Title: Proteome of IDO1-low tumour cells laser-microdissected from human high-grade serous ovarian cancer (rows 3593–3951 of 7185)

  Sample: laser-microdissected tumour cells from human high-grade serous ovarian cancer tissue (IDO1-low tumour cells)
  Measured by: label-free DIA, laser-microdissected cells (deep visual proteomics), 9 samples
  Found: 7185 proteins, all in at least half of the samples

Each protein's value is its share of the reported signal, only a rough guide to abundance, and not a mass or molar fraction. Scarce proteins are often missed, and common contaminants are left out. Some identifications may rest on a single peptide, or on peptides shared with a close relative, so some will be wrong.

3593. USP24 – Ubiquitin carboxyl-terminal hydrolase 24: 38 ppm
3594. RALGAPB – Ral GTPase-activating protein subunit beta: 38 ppm
3595. CA8 – Carbonic anhydrase-related protein: 38 ppm, detected in 6 of 9
3596. IPO8 – Importin-8: 37 ppm
3597. BABAM2 – BRISC and BRCA1-A complex member 2: 37 ppm
3598. HLA-DQB1 – HLA class II histocompatibility antigen, DQ beta 1 chain: 37 ppm, detected in 7 of 9
3599. UQCR10 – Cytochrome b-c1 complex subunit 9: 37 ppm
3600. IGKV2-28/IGKV2D-28 – Immunoglobulin kappa variable 2-28: 37 ppm
3601. NSUN4 – 5-cytosine rRNA methyltransferase NSUN4: 37 ppm, detected in 8 of 9
3602. LYPLAL1 – Lysophospholipase-like protein 1: 37 ppm, detected in 6 of 9
3603. EEA1 – Early endosome antigen 1: 37 ppm
3604. DCUN1D1 – DCN1-like protein 1: 37 ppm
3605. PLXDC2 – Plexin domain-containing protein 2: 37 ppm, detected in 8 of 9
3606. UBA7 – Ubiquitin-like modifier-activating enzyme 7: 37 ppm
3607. RAB8B – Ras-related protein Rab-8B: 37 ppm
3608. PMF1 – Polyamine-modulated factor 1: 37 ppm
3609. GCFC2 – Intron Large complex component GCFC2: 37 ppm
3610. DMAC1 – Distal membrane-arm assembly complex protein 1: 37 ppm, detected in 8 of 9
3611. BTD – Biotinidase: 37 ppm, detected in 8 of 9
3612. TNS1 – Tensin-1: 37 ppm
3613. SCYL2 – SCY1-like protein 2: 37 ppm
3614. MVB12A – Multivesicular body subunit 12A: 37 ppm
3615. UHRF2 – E3 ubiquitin-protein ligase UHRF2: 37 ppm
3616. COMT – Catechol O-methyltransferase: 37 ppm
3617. WDR48 – WD repeat-containing protein 48: 37 ppm
3618. ABCC4 – ATP-binding cassette sub-family C member 4: 37 ppm
3619. SELENOT – Thioredoxin reductase-like selenoprotein T: 37 ppm
3620. TRIP10 – Cdc42-interacting protein 4: 37 ppm
3621. SAP30 – Histone deacetylase complex subunit SAP30: 37 ppm, detected in 7 of 9
3622. PIH1D1 – PIH1 domain-containing protein 1: 37 ppm
3623. CORO1C – Coronin-1C: 37 ppm
3624. UBE2G2 – Ubiquitin-conjugating enzyme E2 G2: 37 ppm
3625. AMDHD2 – N-acetylglucosamine-6-phosphate deacetylase: 37 ppm
3626. ACTA1 – Actin, alpha skeletal muscle: 37 ppm, detected in 7 of 9
3627. MED16 – Mediator of RNA polymerase II transcription subunit 16: 37 ppm
3628. SHC1 – SHC-transforming protein 1: 37 ppm
3629. RSBN1 – Lysine-specific demethylase 9: 37 ppm
3630. ORC5 – Origin recognition complex subunit 5: 37 ppm
3631. ELOA – Elongin-A: 37 ppm
3632. TBC1D24 – TBC1 domain family member 24: 37 ppm
3633. TRUB1 – Pseudouridylate synthase TRUB1: 37 ppm
3634. ACSF3 – Malonate--CoA ligase ACSF3, mitochondrial: 37 ppm
3635. EEF1A2 – Elongation factor 1-alpha 2: 37 ppm
3636. ADISSP – Adipose-secreted signaling protein: 37 ppm
3637. TRMT5 – tRNA (guanine(37)-N(1))-methyltransferase: 37 ppm
3638. MLH1 – DNA mismatch repair protein Mlh1: 37 ppm
3639. TBCEL – Tubulin-specific chaperone cofactor E-like protein: 37 ppm, detected in 8 of 9
3640. TMEM160 – Transmembrane protein 160: 37 ppm
3641. CXADR – Coxsackievirus and adenovirus receptor: 37 ppm
3642. ATAD2 – ATPase family AAA domain-containing protein 2: 37 ppm
3643. PHF8 – Histone lysine demethylase PHF8: 37 ppm
3644. POLR3A – DNA-directed RNA polymerase III subunit RPC1: 37 ppm
3645. TIMM8B – Mitochondrial import inner membrane translocase subunit Tim8 B: 37 ppm, detected in 5 of 9
3646. RPA3 – Replication protein A 14 kDa subunit: 37 ppm
3647. CXXC5 – CXXC-type zinc finger protein 5: 37 ppm
3648. SDAD1 – Protein SDA1 homolog: 37 ppm
3649. RAP2B – Ras-related protein Rap-2b: 37 ppm
3650. PPP4R3B – Serine/threonine-protein phosphatase 4 regulatory subunit 3B: 37 ppm
3651. RMDN1 – Regulator of microtubule dynamics protein 1: 37 ppm
3652. KAZN – Kazrin: 37 ppm
3653. MRPL38 – Large ribosomal subunit protein mL38: 37 ppm
3654. CNN2 – Calponin-2: 37 ppm
3655. PHKB – Phosphorylase b kinase regulatory subunit beta: 37 ppm
3656. NAA10 – N-alpha-acetyltransferase 10: 37 ppm
3657. CHMP1B – Charged multivesicular body protein 1b: 37 ppm
3658. POLR2G – DNA-directed RNA polymerase II subunit RPB7: 37 ppm
3659. USF2 – Upstream stimulatory factor 2: 37 ppm
3660. USP4 – Ubiquitin carboxyl-terminal hydrolase 4: 37 ppm
3661. VCPIP1 – Deubiquitinating protein VCPIP1: 37 ppm
3662. LXN – Latexin: 37 ppm
3663. ASCC3 – Activating signal cointegrator 1 complex subunit 3: 37 ppm
3664. RRM2 – Ribonucleoside-diphosphate reductase subunit M2: 37 ppm
3665. SLC67A1 – Solute carrier family 67 member A1: 37 ppm
3666. BTAF1 – TATA-binding protein-associated factor 172: 37 ppm
3667. QRICH1 – Transcriptional regulator QRICH1: 37 ppm
3668. EVPL – Envoplakin: 37 ppm
3669. CCDC40 – Coiled-coil domain-containing protein 40: 36 ppm, detected in 6 of 9
3670. CENPC – Centromere protein C: 36 ppm
3671. BCL9L – B-cell CLL/lymphoma 9-like protein: 36 ppm
3672. NDUFS4 – NADH dehydrogenase [ubiquinone] iron-sulfur protein 4, mitochondrial: 36 ppm
3673. TIMM8A – Mitochondrial import inner membrane translocase subunit Tim8 A: 36 ppm
3674. PARP4 – Protein mono-ADP-ribosyltransferase PARP4: 36 ppm
3675. LGALS8 – Galectin-8: 36 ppm, detected in 8 of 9
3676. PIGU – GPI-anchor transamidase component PIGU: 36 ppm
3677. CUX1 – Homeobox protein cut-like 1: 36 ppm
3678. PALMD – Palmdelphin: 36 ppm, detected in 8 of 9
3679. DDX60 – Probable ATP-dependent RNA helicase DDX60: 36 ppm
3680. APOH – Beta-2-glycoprotein 1: 36 ppm
3681. MINK1 – Misshapen-like kinase 1: 36 ppm
3682. HKDC1 – Hexokinase HKDC1: 36 ppm
3683. POGLUT1 – Protein O-glucosyltransferase 1: 36 ppm
3684. RNASE7 – Ribonuclease 7: 36 ppm
3685. RPUSD2 – Pseudouridylate synthase RPUSD2: 36 ppm
3686. IPO11 – Importin-11: 36 ppm
3687. OAS1 – 2'-5'-oligoadenylate synthase 1: 36 ppm
3688. ELMOD2 – ELMO domain-containing protein 2: 36 ppm
3689. MTCL2 – Microtubule cross-linking factor 2: 36 ppm
3690. TMEM70 – Transmembrane protein 70, mitochondrial: 36 ppm
3691. FAM3C – Protein FAM3C: 36 ppm
3692. RNASEH2C – Ribonuclease H2 subunit C: 36 ppm
3693. SLC12A7 – Solute carrier family 12 member 7: 36 ppm
3694. RBMX2 – RNA-binding motif protein, X-linked 2: 36 ppm
3695. FHIT – Bis(5'-adenosyl)-triphosphatase: 36 ppm
3696. BAG1 – BAG family molecular chaperone regulator 1: 36 ppm
3697. RBM38 – RNA-binding protein 38: 36 ppm
3698. KIF2C – Kinesin-like protein KIF2C: 36 ppm
3699. RAB3GAP2 – Rab3 GTPase-activating protein non-catalytic subunit: 36 ppm
3700. ARMT1 – Damage-control phosphatase ARMT1: 36 ppm
3701. FAM20B – Glycosaminoglycan xylosylkinase: 36 ppm
3702. MAGED4 – Melanoma-associated antigen D4: 36 ppm, detected in 7 of 9
3703. S100A1 – Protein S100-A1: 36 ppm
3704. SIAE – Sialate O-acetylesterase: 36 ppm
3705. GOPC – Golgi-associated PDZ and coiled-coil motif-containing protein: 36 ppm
3706. GIGYF2 – GRB10-interacting GYF protein 2: 36 ppm
3707. RWDD1 – RWD domain-containing protein 1: 36 ppm
3708. SEC62 – Translocation protein SEC62: 36 ppm
3709. IDI1 – Isopentenyl-diphosphate Delta-isomerase 1: 36 ppm
3710. FBLN1 – Fibulin-1: 36 ppm, detected in 8 of 9
3711. KPNA3 – Importin subunit alpha-4: 36 ppm
3712. PFDN5 – Prefoldin subunit 5: 36 ppm
3713. CDC27 – Cell division cycle protein 27 homolog: 36 ppm
3714. MED24 – Mediator of RNA polymerase II transcription subunit 24: 36 ppm
3715. ALG11 – GDP-Man:Man(3)GlcNAc(2)-PP-Dol alpha-1,2-mannosyltransferase: 36 ppm
3716. PLA2G4A – Cytosolic phospholipase A2: 36 ppm, detected in 8 of 9
3717. FTO – Alpha-ketoglutarate-dependent dioxygenase FTO: 36 ppm
3718. MBD2 – Methyl-CpG-binding domain protein 2: 36 ppm
3719. YME1L1 – ATP-dependent zinc metalloprotease YME1L1: 36 ppm
3720. VPS8 – Vacuolar protein sorting-associated protein 8 homolog: 36 ppm
3721. PLTP – Phospholipid transfer protein: 36 ppm, detected in 8 of 9
3722. RIPK2 – Receptor-interacting serine/threonine-protein kinase 2: 36 ppm, detected in 8 of 9
3723. SEC24A – Protein transport protein Sec24A: 36 ppm
3724. FECH – Ferrochelatase, mitochondrial: 36 ppm
3725. CCDC43 – Coiled-coil domain-containing protein 43: 36 ppm
3726. CD81 – CD81 antigen: 36 ppm, detected in 7 of 9
3727. ZNF318 – Zinc finger protein 318: 36 ppm
3728. CTDSP1 – Carboxy-terminal domain RNA polymerase II polypeptide A small phosphatase 1: 36 ppm
3729. TASOR2 – Protein TASOR 2: 36 ppm
3730. COMMD2 – COMM domain-containing protein 2: 36 ppm
3731. RNF214 – RING finger protein 214: 36 ppm
3732. NSUN5 – 28S rRNA (cytosine-C(5))-methyltransferase: 36 ppm
3733. SLC35A2 – UDP-galactose translocator: 36 ppm, detected in 6 of 9
3734. CCDC8 – Coiled-coil domain-containing protein 8: 36 ppm
3735. EIF3M – Eukaryotic translation initiation factor 3 subunit M: 36 ppm
3736. LEMD3 – Inner nuclear membrane protein Man1: 35 ppm
3737. MICAL3 – [F-actin]-monooxygenase MICAL3: 35 ppm
3738. EXOC7 – Exocyst complex component 7: 35 ppm
3739. DNAJB2 – DnaJ homolog subfamily B member 2: 35 ppm
3740. MYO9B – Unconventional myosin-IXb: 35 ppm
3741. AKAP8L – A-kinase anchor protein 8-like: 35 ppm
3742. FDFT1 – Squalene synthase: 35 ppm
3743. MDP1 – Magnesium-dependent phosphatase 1: 35 ppm, detected in 8 of 9
3744. ITPK1 – Inositol-tetrakisphosphate 1-kinase: 35 ppm
3745. DOCK7 – Dedicator of cytokinesis protein 7: 35 ppm
3746. VPS36 – Vacuolar protein-sorting-associated protein 36: 35 ppm
3747. NPR2 – Atrial natriuretic peptide receptor 2: 35 ppm
3748. PPP1R10 – Serine/threonine-protein phosphatase 1 regulatory subunit 10: 35 ppm
3749. INTS7 – Integrator complex subunit 7: 35 ppm
3750. DHX29 – ATP-dependent RNA helicase DHX29: 35 ppm
3751. SELENOS – Selenoprotein S: 35 ppm
3752. GALT – Galactose-1-phosphate uridylyltransferase: 35 ppm
3753. MED8 – Mediator of RNA polymerase II transcription subunit 8: 35 ppm
3754. TK2 – Thymidine kinase 2, mitochondrial: 35 ppm
3755. SYS1 – Protein SYS1 homolog: 35 ppm, detected in 7 of 9
3756. TASOR – Protein TASOR: 35 ppm
3757. NSMCE4A – Non-structural maintenance of chromosomes element 4 homolog A: 35 ppm
3758. POLG2 – DNA polymerase subunit gamma-2: 35 ppm
3759. MT-ND2 – NADH-ubiquinone oxidoreductase chain 2: 35 ppm
3760. SERPINB2 – Plasminogen activator inhibitor 2: 35 ppm
3761. GUF1 – Translation factor GUF1, mitochondrial: 35 ppm
3762. TAF6L – TAF6-like RNA polymerase II p300/CBP-associated factor-associated factor 65 kDa subunit 6L: 35 ppm
3763. ARMC6 – Armadillo repeat-containing protein 6: 35 ppm
3764. MED4 – Mediator of RNA polymerase II transcription subunit 4: 35 ppm
3765. PCM1 – Pericentriolar material 1 protein: 35 ppm
3766. WDR91 – WD repeat-containing protein 91: 35 ppm
3767. SLC34A2 – Sodium-dependent phosphate transport protein 2B: 35 ppm
3768. PRDM2 – PR domain zinc finger protein 2: 35 ppm, detected in 8 of 9
3769. UBE2C – Ubiquitin-conjugating enzyme E2 C: 35 ppm
3770. VIRMA – Protein virilizer homolog: 35 ppm
3771. PHRF1 – PHD and RING finger domain-containing protein 1: 35 ppm
3772. FBXO7 – F-box only protein 7: 35 ppm
3773. PLBD2 – Putative phospholipase B-like 2: 35 ppm
3774. NAB1 – NGFI-A-binding protein 1: 35 ppm
3775. ABAT – 4-aminobutyrate aminotransferase, mitochondrial: 35 ppm, detected in 8 of 9
3776. DCAF8 – DDB1- and CUL4-associated factor 8: 35 ppm
3777. CMC2 – COX assembly mitochondrial protein 2 homolog: 35 ppm, detected in 8 of 9
3778. SMARCAL1 – SWI/SNF-related matrix-associated actin-dependent regulator of chromatin subfamily A-like protein 1: 35 ppm
3779. TANK – TRAF family member-associated NF-kappa-B activator: 35 ppm, detected in 8 of 9
3780. ACADS – Short-chain specific acyl-CoA dehydrogenase, mitochondrial: 35 ppm
3781. TRIM26 – Tripartite motif-containing protein 26: 35 ppm
3782. RAP1A – Ras-related protein Rap-1A: 35 ppm
3783. MRPL10 – Large ribosomal subunit protein uL10m: 35 ppm
3784. MINPP1 – Multiple inositol polyphosphate phosphatase 1: 35 ppm
3785. EEF2K – Eukaryotic elongation factor 2 kinase: 35 ppm, detected in 8 of 9
3786. GALNT6 – Polypeptide N-acetylgalactosaminyltransferase 6: 35 ppm
3787. NEMP1 – Nuclear envelope integral membrane protein 1: 35 ppm
3788. SPATA13 – Spermatogenesis-associated protein 13: 35 ppm, detected in 8 of 9
3789. PLEKHA5 – Pleckstrin homology domain-containing family A member 5: 35 ppm
3790. SMAD1 – Mothers against decapentaplegic homolog 1: 35 ppm
3791. VPS11 – Vacuolar protein sorting-associated protein 11 homolog: 35 ppm
3792. UTP25 – U3 small nucleolar RNA-associated protein 25 homolog: 35 ppm
3793. KLC2 – Kinesin light chain 2: 34 ppm
3794. TSC22D1 – TSC22 domain family protein 1: 34 ppm
3795. BIRC6 – Dual E2 ubiquitin-conjugating enzyme/E3 ubiquitin-protein ligase BIRC6: 34 ppm
3796. FERMT2 – Fermitin family homolog 2: 34 ppm
3797. CYP27A1 – Sterol 26-hydroxylase, mitochondrial: 34 ppm, detected in 8 of 9
3798. BGN – Biglycan: 34 ppm, detected in 8 of 9
3799. SLC27A4 – Long-chain fatty acid transport protein 4: 34 ppm
3800. BTN3A3 – Butyrophilin subfamily 3 member A3: 34 ppm
3801. RPS29 – Small ribosomal subunit protein uS14: 34 ppm, detected in 8 of 9
3802. CHTF18 – Chromosome transmission fidelity protein 18 homolog: 34 ppm
3803. ADD2 – Beta-adducin: 34 ppm
3804. STX12 – Syntaxin-12: 34 ppm
3805. IFIT3 – Interferon-induced protein with tetratricopeptide repeats 3: 34 ppm, detected in 8 of 9
3806. MCAT – Malonyl-CoA-acyl carrier protein transacylase, mitochondrial: 34 ppm
3807. POLG – DNA polymerase subunit gamma-1: 34 ppm
3808. ARMC8 – Armadillo repeat-containing protein 8: 34 ppm
3809. FRMD8 – FERM domain-containing protein 8: 34 ppm
3810. CT45A10/CT45A8/CT45A9/… – Cancer/testis antigen family 45 member A10: 34 ppm, detected in 6 of 9
3811. FMO5 – Flavin-containing monooxygenase 5: 34 ppm, detected in 6 of 9
3812. CAPN5 – Calpain-5: 34 ppm
3813. HMOX2 – Heme oxygenase 2: 34 ppm
3814. PRTFDC1 – Phosphoribosyltransferase domain-containing protein 1: 34 ppm, detected in 7 of 9
3815. SUMF1 – Formylglycine-generating enzyme: 34 ppm
3816. HMCES – Abasic site processing protein HMCES: 34 ppm
3817. NMD3 – 60S ribosomal export protein NMD3: 34 ppm
3818. EPS15L1 – Epidermal growth factor receptor substrate 15-like 1: 34 ppm
3819. ELAC2 – Zinc phosphodiesterase ELAC protein 2: 34 ppm
3820. SYAP1 – Synapse-associated protein 1: 34 ppm
3821. TEAD3 – Isoform of Q99594, Transcriptional enhancer factor TEF-5: 34 ppm
3822. MIS12 – Protein MIS12 homolog: 34 ppm
3823. CASP1 – Caspase-1: 34 ppm
3824. SLC12A2 – Solute carrier family 12 member 2: 34 ppm
3825. EXOC5 – Exocyst complex component 5: 34 ppm
3826. GLE1 – mRNA export factor GLE1: 34 ppm
3827. ZW10 – Centromere/kinetochore protein zw10 homolog: 34 ppm
3828. MRPL17 – Large ribosomal subunit protein bL17m: 34 ppm
3829. CEP41 – Centrosomal protein of 41 kDa: 34 ppm
3830. TMC4 – Voltage-gated chloride channel TMC4: 34 ppm
3831. ALPP – Alkaline phosphatase, placental type: 34 ppm, detected in 6 of 9
3832. TRAF3IP3 – TRAF3-interacting JNK-activating modulator: 34 ppm, detected in 8 of 9
3833. CPPED1 – Serine/threonine-protein phosphatase CPPED1: 34 ppm
3834. CTHRC1 – Collagen triple helix repeat-containing protein 1: 34 ppm, detected in 8 of 9
3835. MRPL4 – Large ribosomal subunit protein uL4m: 34 ppm
3836. VPS16 – Vacuolar protein sorting-associated protein 16 homolog: 34 ppm
3837. FNBP4 – Formin-binding protein 4: 34 ppm
3838. PNPLA8 – Calcium-independent phospholipase A2-gamma: 34 ppm
3839. TRIM56 – E3 ubiquitin-protein ligase TRIM56: 34 ppm
3840. RAB4B – Ras-related protein Rab-4B: 34 ppm
3841. NAT1 – Arylamine N-acetyltransferase 1: 34 ppm, detected in 8 of 9
3842. OS9 – Protein OS-9: 34 ppm
3843. VPS51 – Vacuolar protein sorting-associated protein 51 homolog: 34 ppm
3844. OSBPL9 – Oxysterol-binding protein-related protein 9: 34 ppm
3845. WFS1 – Wolframin: 34 ppm
3846. TBC1D2B – TBC1 domain family member 2B: 34 ppm, detected in 8 of 9
3847. Mgu – Uroporphyrinogen-III synthase: 34 ppm
3848. QPCTL – Glutaminyl-peptide cyclotransferase-like protein: 34 ppm
3849. PHC2 – Polyhomeotic-like protein 2: 34 ppm
3850. KIF1B – Kinesin-like protein KIF1B: 34 ppm
3851. COQ5 – 2-methoxy-6-polyprenyl-1,4-benzoquinol methylase, mitochondrial: 34 ppm
3852. MTG2 – Mitochondrial ribosome-associated GTPase 2: 34 ppm, detected in 7 of 9
3853. NDUFA6 – NADH dehydrogenase [ubiquinone] 1 alpha subcomplex subunit 6: 34 ppm
3854. CDC16 – Cell division cycle protein 16 homolog: 34 ppm
3855. HCLS1 – Hematopoietic lineage cell-specific protein: 34 ppm
3856. MAIP1 – m-AAA protease-interacting protein 1, mitochondrial: 34 ppm
3857. PTER – N-acetyltaurine hydrolase: 34 ppm
3858. ABCB7 – Iron-sulfur clusters transporter ABCB7, mitochondrial: 34 ppm
3859. CAMSAP3 – Calmodulin-regulated spectrin-associated protein 3: 34 ppm
3860. CMPK2 – UMP-CMP kinase 2, mitochondrial: 34 ppm, detected in 8 of 9
3861. GYS1 – Glycogen [starch] synthase, muscle: 34 ppm
3862. YEATS4 – YEATS domain-containing protein 4: 33 ppm
3863. PRCC – Proline-rich protein PRCC: 33 ppm
3864. TRIM47 – E3 ubiquitin-protein ligase TRIM47: 33 ppm
3865. GHDC – GH3 domain-containing protein: 33 ppm
3866. MED12 – Mediator of RNA polymerase II transcription subunit 12: 33 ppm
3867. LSM14A – Protein LSM14 homolog A: 33 ppm
3868. SMC6 – Structural maintenance of chromosomes protein 6: 33 ppm
3869. GSK3B – Glycogen synthase kinase-3 beta: 33 ppm
3870. MGAT1 – Alpha-1,3-mannosyl-glycoprotein 2-beta-N-acetylglucosaminyltransferase: 33 ppm
3871. FAM133B/FAM133A – Protein FAM133B: 33 ppm
3872. WDR11 – WD repeat-containing protein 11: 33 ppm
3873. ZMYM3 – Zinc finger MYM-type protein 3: 33 ppm
3874. GAB2 – GRB2-associated-binding protein 2: 33 ppm
3875. LONRF2 – LON peptidase N-terminal domain and RING finger protein 2: 33 ppm, detected in 8 of 9
3876. REPS1 – RalBP1-associated Eps domain-containing protein 1: 33 ppm
3877. TMEM165 – Putative divalent cation/proton antiporter TMEM165: 33 ppm
3878. INIP – SOSS complex subunit C: 33 ppm
3879. PHKG2 – Phosphorylase b kinase gamma catalytic chain, liver/testis isoform: 33 ppm
3880. CDYL – Chromodomain Y-like protein: 33 ppm
3881. HECTD1 – E3 ubiquitin-protein ligase HECTD1: 33 ppm
3882. DYSF – Dysferlin: 33 ppm, detected in 7 of 9
3883. GGT3P/GGT2P – Putative glutathione hydrolase 3 proenzyme: 33 ppm, detected in 7 of 9
3884. GPATCH4 – G patch domain-containing protein 4: 33 ppm
3885. FASTKD5 – FAST kinase domain-containing protein 5, mitochondrial: 33 ppm
3886. RBM22 – Pre-mRNA-splicing factor RBM22: 33 ppm
3887. DDX20 – Probable ATP-dependent RNA helicase DDX20: 33 ppm
3888. CCDC117 – Coiled-coil domain-containing protein 117: 33 ppm, detected in 8 of 9
3889. ATRX – Transcriptional regulator ATRX: 33 ppm
3890. DHODH – Dihydroorotate dehydrogenase (quinone), mitochondrial: 33 ppm
3891. MEAK7 – MTOR-associated protein MEAK7: 33 ppm
3892. PXN – Paxillin: 33 ppm
3893. DHX33 – ATP-dependent RNA helicase DHX33: 33 ppm
3894. UBR3 – E3 ubiquitin-protein ligase UBR3: 33 ppm, detected in 8 of 9
3895. GPATCH8 – G patch domain-containing protein 8: 33 ppm
3896. NAGA – Alpha-N-acetylgalactosaminidase: 33 ppm
3897. PHKA2 – Phosphorylase b kinase regulatory subunit alpha, liver isoform: 33 ppm
3898. MORF4L2 – Mortality factor 4-like protein 2: 33 ppm
3899. ARIH1 – E3 ubiquitin-protein ligase ARIH1: 33 ppm
3900. SNX17 – Sorting nexin-17: 33 ppm
3901. PCP4 – Calmodulin regulator protein PCP4: 33 ppm, detected in 6 of 9
3902. STXBP1 – Syntaxin-binding protein 1: 33 ppm
3903. MSL1 – Male-specific lethal 1 homolog: 33 ppm
3904. UHRF1 – E3 ubiquitin-protein ligase UHRF1: 33 ppm
3905. COG8 – Conserved oligomeric Golgi complex subunit 8: 33 ppm
3906. IQGAP2 – Ras GTPase-activating-like protein IQGAP2: 33 ppm
3907. CLPTM1 – Putative lipid scramblase CLPTM1: 33 ppm
3908. SFXN4 – Sideroflexin-4: 33 ppm, detected in 8 of 9
3909. SULT1A3/SULT1A4 – Sulfotransferase 1A3: 33 ppm, detected in 7 of 9
3910. OCRL – Inositol polyphosphate 5-phosphatase OCRL: 33 ppm
3911. ARHGEF28 – Rho guanine nucleotide exchange factor 28: 33 ppm, detected in 7 of 9
3912. TANC1 – Protein TANC1: 33 ppm
3913. FAM114A1 – Protein NOXP20: 33 ppm
3914. ETFDH – Electron transfer flavoprotein-ubiquinone oxidoreductase, mitochondrial: 33 ppm
3915. NCALD – Neurocalcin-delta: 33 ppm, detected in 8 of 9
3916. AKAP9 – A-kinase anchor protein 9: 33 ppm
3917. NLE1 – Notchless protein homolog 1: 33 ppm
3918. GRAMD1C – Protein Aster-C: 33 ppm
3919. AGPAT5 – 1-acyl-sn-glycerol-3-phosphate acyltransferase epsilon: 33 ppm
3920. GALNT3 – Polypeptide N-acetylgalactosaminyltransferase 3: 33 ppm
3921. MAPK13 – Mitogen-activated protein kinase 13: 33 ppm, detected in 8 of 9
3922. DHPS – Deoxyhypusine synthase: 33 ppm
3923. HSBP1 – Heat shock factor-binding protein 1: 33 ppm
3924. PYCR2 – Pyrroline-5-carboxylate reductase 2: 33 ppm
3925. ARFGEF1 – Brefeldin A-inhibited guanine nucleotide-exchange protein 1: 33 ppm
3926. CBX8 – Chromobox protein homolog 8: 33 ppm
3927. SRCAP – Helicase SRCAP: 33 ppm
3928. SLFN11 – Schlafen family member 11: 33 ppm, detected in 8 of 9
3929. SH3KBP1 – SH3 domain-containing kinase-binding protein 1: 33 ppm
3930. USE1 – Vesicle transport protein USE1: 33 ppm
3931. TBC1D15 – TBC1 domain family member 15: 33 ppm
3932. KIF13A – Kinesin-like protein KIF13A: 33 ppm
3933. FCER1G – High affinity immunoglobulin epsilon receptor subunit gamma: 33 ppm, detected in 8 of 9
3934. PCIF1 – mRNA (2'-O-methyladenosine-N(6)-)-methyltransferase: 33 ppm
3935. VAMP7 – Vesicle-associated membrane protein 7: 33 ppm
3936. GGACT – Gamma-glutamylaminecyclotransferase: 33 ppm, detected in 8 of 9
3937. GSTM3 – Glutathione S-transferase Mu 3: 33 ppm
3938. ERCC2 – General transcription and DNA repair factor IIH helicase subunit XPD: 33 ppm
3939. SETDB1 – Histone-lysine N-methyltransferase SETDB1: 33 ppm
3940. CTCF – Transcriptional repressor CTCF: 33 ppm
3941. MT-ND1 – NADH-ubiquinone oxidoreductase chain 1: 33 ppm
3942. DHRS7 – Dehydrogenase/reductase SDR family member 7: 33 ppm
3943. SCAMP2 – Secretory carrier-associated membrane protein 2: 33 ppm
3944. OXLD1 – Oxidoreductase-like domain-containing protein 1: 33 ppm, detected in 8 of 9
3945. KIDINS220 – Kinase D-interacting substrate of 220 kDa: 33 ppm
3946. TBC1D9B – TBC1 domain family member 9B: 33 ppm
3947. METTL26 – Methyltransferase-like 26: 33 ppm
3948. MRPL9 – Large ribosomal subunit protein bL9m: 33 ppm
3949. AGT – Angiotensinogen: 33 ppm
3950. XYLB – Xylulose kinase: 33 ppm, detected in 8 of 9
3951. C17orf75 – Protein Njmu-R1: 33 ppm